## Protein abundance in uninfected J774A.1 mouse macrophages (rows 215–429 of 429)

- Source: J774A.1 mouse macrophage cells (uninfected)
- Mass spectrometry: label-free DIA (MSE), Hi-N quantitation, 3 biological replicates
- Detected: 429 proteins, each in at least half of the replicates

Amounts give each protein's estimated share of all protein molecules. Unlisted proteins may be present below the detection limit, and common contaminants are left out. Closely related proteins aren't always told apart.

rank	symbol	accession	share (%)	found in
215	Naca	P70670	0.11	3/3
216	Atp2a1	Q8R429	0.11	3/3
217	Chst14	Q80V53	0.11	3/3
218	Myh7b	A2AQP0	0.11	3/3
219	Cse1l	Q9ERK4	0.11	3/3
220	Blvra	Q9CY64	0.11	3/3
221	Capg	P24452	0.11	3/3
222	Hmgb2	P30681	0.11	3/3
223	Ptprc	P06800	0.11	3/3
224	Fermt3	Q8K1B8	0.1	3/3
225	Chd8	Q09XV5	0.1	3/3
226	Pfn1	P62962	0.1	3/3
227	Timm50	Q9D880	0.1	3/3
228	Ctsb	P10605	0.1	3/3
229	Ppp2ca	P63330	0.1	3/3
230	Psmc5	P62196	0.1	3/3
231	Aldoa	P05064	0.1	3/3
232	Eif2s2	Q99L45	0.1	3/3
233	Gart	Q64737	0.1	3/3
234	Ddx21	Q9JIK5	0.1	3/3
235	Ahsa1	Q8BK64	0.1	3/3
236	Copa	Q8CIE6	0.1	3/3
237	Actr1a	P61164	0.1	3/3
238	Snd1	Q78PY7	0.098	3/3
239	Pla2g4a	P47713	0.098	3/3
240	Gpr84	Q8CIM5	0.097	3/3
241	Dnaja1	P63037	0.097	3/3
242	Sec22b	O08547	0.095	3/3
243	Rps15	P62843	0.095	3/3
244	Mybbp1a	Q7TPV4	0.095	3/3
245	Rpl28	P41105	0.095	3/3
246	Septin2	P42208	0.094	3/3
247	Bub3	Q9WVA3	0.093	3/3
248	Rps20	P60867	0.093	2/3
249	Trim28	Q62318	0.093	3/3
250	Hnrnpa3	Q8BG05	0.093	3/3
251	Psmc3	O88685	0.091	3/3
252	Psmc4	P54775	0.091	3/3
253	Dnajb11	Q99KV1	0.087	3/3
254	Metap2	O08663	0.086	3/3
255	Adss2	P46664	0.086	3/3
256	Dync1h1	Q9JHU4	0.086	3/3
257	Rps16	P14131	0.086	3/3
258	Glg1	Q61543	0.086	3/3
259	Psmc6	P62334	0.085	3/3
260	Ddx17	Q501J6	0.085	3/3
261	Psmc1	P62192	0.085	3/3
262	C1qbp	Q8R5L1	0.084	3/3
263	Aco2	Q99KI0	0.084	3/3
264	Mcm7	Q61881	0.083	3/3
265	Lgals1	P16045	0.082	3/3
266	Dars1	Q922B2	0.082	3/3
267	Ywhag	P61982	0.081	3/3
268	Eif3c	Q8R1B4	0.081	3/3
269	Sdha	Q8K2B3	0.08	3/3
270	Iqgap1	Q9JKF1	0.079	3/3
271	Ehd1	Q9WVK4	0.078	3/3
272	Rps5	P97461	0.078	3/3
273	Cul5	Q9D5V5	0.078	3/3
274	Polh	Q9JJN0	0.077	3/3
275	Ywhae	P62259	0.077	3/3
276	Tln1	P26039	0.076	3/3
277	Upf1	Q9EPU0	0.075	3/3
278	Mcm3	P25206	0.075	3/3
279	Myh8/Myh3	P13542	0.075	3/3
280	Fam184a	E9PW83	0.074	3/3
281	Cap1	P40124	0.074	3/3
282	Nop56	Q9D6Z1	0.074	3/3
283	Eif3i	Q9QZD9	0.072	3/3
284	Cyb5r1	Q9DB73	0.072	3/3
285	Rpl32	P62911	0.071	3/3
286	Ifitm3	Q9CQW9	0.07	2/3
287	Hnrnpk	P61979	0.069	3/3
288	Rps15a	P62245	0.069	3/3
289	Coro1c	Q9WUM4	0.068	3/3
290	Sars1	P26638	0.068	3/3
291	Bsg	P18572	0.068	3/3
292	Rpl22l1	Q9D7S7	0.067	3/3
293	Psmd2	Q8VDM4	0.067	3/3
294	Anxa1	P10107	0.066	3/3
295	Hyou1	Q9JKR6	0.064	3/3
296	Mtus2	Q3UHD3	0.064	3/3
297	Copg1	Q9QZE5	0.064	3/3
298	Anxa6	P14824	0.063	3/3
299	Pklr	P53657	0.062	3/3
300	Mthfd1l	Q3V3R1	0.062	3/3
301	Atp2b1	G5E829	0.062	3/3
302	Herc2	Q4U2R1	0.061	3/3
303	Gm45861	A0A1B0GRY3	0.061	3/3
304	Hnrnpf	Q9Z2X1	0.061	3/3
305	Sf3b1	Q99NB9	0.061	3/3
306	Eif4a2	P10630	0.06	3/3
307	Ipo5	Q8BKC5	0.06	3/3
308	Aldh2	P47738	0.06	3/3
309	Atp6v1a	P50516	0.06	3/3
310	Cbx3	Q9DCC5	0.06	3/3
311	Immt	Q8CAQ8	0.059	3/3
312	Tpt1	P63028	0.058	3/3
313	Nop58	Q6DFW4	0.057	3/3
314	Dpp8	Q80YA7	0.057	3/3
315	Tomm6	Q9CQN3	0.056	3/3
316	Tubb2b/Tubb2a	Q9CWF2	0.056	3/3
317	Tufm	Q8BFR5	0.056	3/3
318	Atf7ip	Q7TT18	0.056	3/3
319	Dnase2b	Q9QY48	0.055	3/3
320	Ddx1	Q91VR5	0.054	3/3
321	Basp1	Q91XV3	0.054	3/3
322	Ptpn6	P29351	0.054	3/3
323	Rps18	P62270	0.052	3/3
324	Iars1	Q8BU30	0.052	3/3
325	Fus	P56959	0.051	3/3
326	Otub1	Q7TQI3	0.05	2/3
327	Nsun2	Q1HFZ0	0.05	3/3
328	Ttc27	Q8CD92	0.049	3/3
329	Hspa2	P17156	0.049	3/3
330	Itgb2	P11835	0.048	3/3
331	Actn1	Q7TPR4	0.047	3/3
332	Tnpo1	Q8BFY9	0.047	3/3
333	Por	P37040	0.047	3/3
334	Naa16	Q9DBB4	0.047	3/3
335	Triobp	Q99KW3	0.046	3/3
336	Prpf8	Q99PV0	0.046	3/3
337	Oat	P29758	0.046	3/3
338	Pafah1b1	P63005	0.046	2/3
339	Actr1b	Q8R5C5	0.045	3/3
340	Endod1	Q8C522	0.045	3/3
341	Ep400	Q8CHI8	0.045	3/3
342	Nsd1	O88491	0.045	3/3
343	Rpl10l	P86048	0.045	3/3
344	Ywhaq	P68254	0.045	3/3
345	Tubb1	A2AQ07	0.045	3/3
346	Trio	Q0KL02	0.044	3/3
347	Ppp2r1a	Q76MZ3	0.044	3/3
348	Ppp2cb	P62715	0.044	3/3
349	Agps	Q8C0I1	0.043	3/3
350	Amotl2	Q8K371	0.043	2/3
351	Clcc1	Q99LI2	0.043	3/3
352	Sptbn4	E9PX29	0.043	3/3
353	Arhgap21	Q6DFV3	0.043	2/3
354	Dnajc2	P54103	0.042	3/3
355	Akr1b8/Akr1b7	P45377	0.042	3/3
356	Mthfd1	Q922D8	0.041	3/3
357	Tet1	Q3URK3	0.04	3/3
358	Kiaa1671	Q8BRV5	0.04	3/3
359	Mrto4	Q9D0I8	0.039	3/3
360	Acaa1a	Q921H8	0.039	3/3
361	Fmnl1	Q9JL26	0.038	3/3
362	Akt1	P31750	0.037	3/3
363	Samm50	Q8BGH2	0.037	3/3
364	Atic	Q9CWJ9	0.037	3/3
365	Lactb	Q9EP89	0.037	3/3
366	Eef1a2	P62631	0.037	3/3
367	Hspa1l	P16627	0.036	3/3
368	Aasdh	Q80WC9	0.036	3/3
369	Aldh16a1	Q571I9	0.036	3/3
370	Dicer1	Q8R418	0.033	3/3
371	Set	Q9EQU5	0.032	3/3
372	Cep63	Q3UPP8	0.031	3/3
373	Slc25a4	P48962	0.031	3/3
374	Rin3	P59729	0.029	3/3
375	Fat1	A0A087WRT4	0.028	3/3
376	Hnrnpr	Q8VHM5	0.028	3/3
377	Aimp1	P31230	0.027	3/3
378	Arpc3	Q9JM76	0.027	3/3
379	Pgrmc1	O55022	0.027	3/3
380	Lamc1	P02468	0.027	3/3
381	Luzp1	Q8R4U7	0.026	3/3
382	Ruvbl1	P60122	0.026	3/3
383	Nefl	P08551	0.026	3/3
384	Rcor3	Q6PGA0	0.025	3/3
385	Ndufv1	Q91YT0	0.025	3/3
386	Gja1	P23242	0.025	3/3
387	Ncln	Q8VCM8	0.024	3/3
388	Skp1	Q9WTX5	0.024	3/3
389	Ceacam18	Q9D871	0.024	3/3
390	Tubb3	Q9ERD7	0.024	3/3
391	Ezr	P26040	0.024	3/3
392	Comp	Q9R0G6	0.023	3/3
393	Ndufb8	Q9D6J5	0.023	3/3
394	Adrm1	Q9JKV1	0.023	3/3
395	Gkap1	Q9JMB0	0.022	3/3
396	Ina	P46660	0.022	3/3
397	Ncf4	P97369	0.021	3/3
398	Strap	Q9Z1Z2	0.02	3/3
399	Gfpt1	P47856	0.02	3/3
400	Trap1	Q9CQN1	0.02	3/3
401	Muc2	Q80Z19	0.02	3/3
402	Wdr46	Q9Z0H1	0.019	3/3
403	Cyrib	Q921M7	0.019	3/3
404	Hk2	O08528	0.019	3/3
405	Gcc2	Q8CHG3	0.019	3/3
406	Srrt	Q99MR6	0.018	3/3
407	Trpm3	J9SQF3	0.018	3/3
408	Ubr5	Q80TP3	0.017	3/3
409	Tbl3	Q8C4J7	0.017	3/3
410	Ank2	Q8C8R3	0.017	3/3
411	Cep112	Q5PR68	0.017	3/3
412	Abcf1	Q6P542	0.017	3/3
413	Bltp3b	A2RSJ4	0.017	3/3
414	Ptcd3	Q14C51	0.016	3/3
415	Atp1a3	Q6PIC6	0.016	3/3
416	Slu7	Q8BHJ9	0.016	3/3
417	Idh3b	Q91VA7	0.014	3/3
418	Arhgdia	Q99PT1	0.013	3/3
419	Casp12	O08736	0.013	3/3
420	Edrf1	Q6GQV7	0.013	3/3
421	Ckb	Q04447	0.011	3/3
422	Kif22	Q3V300	0.011	3/3
423	Anxa3	O35639	0.011	3/3
424	Tubb4a	Q9D6F9	0.011	3/3
425	Adgrl2	Q8JZZ7	0.009	3/3
426	Actg2/Acta2/Actc1/…	P63268	0.0085	3/3
427	Chd2	E9PZM4	0.0066	3/3
428	Rdx	P26043	0.004	3/3
429	Clasp1	A0A087WNW8	0.00045	2/3